# P-type Ca(2+) transporter (CHLRE_05g242350v5), Chlamydomonas reinhardtii

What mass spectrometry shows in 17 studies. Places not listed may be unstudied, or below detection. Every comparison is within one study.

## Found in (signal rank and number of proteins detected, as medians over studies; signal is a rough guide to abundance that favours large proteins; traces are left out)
* cultured cells | rank 870 of 2700 (16 studies, middle half 720 to 1100)

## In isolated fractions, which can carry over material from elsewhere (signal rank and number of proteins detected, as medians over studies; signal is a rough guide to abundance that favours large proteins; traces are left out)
* thylakoids, BN-PAGE gel region | rank 140 of 820 (1 study)
* cultured cells, membranes | rank 410 of 1800 (1 study)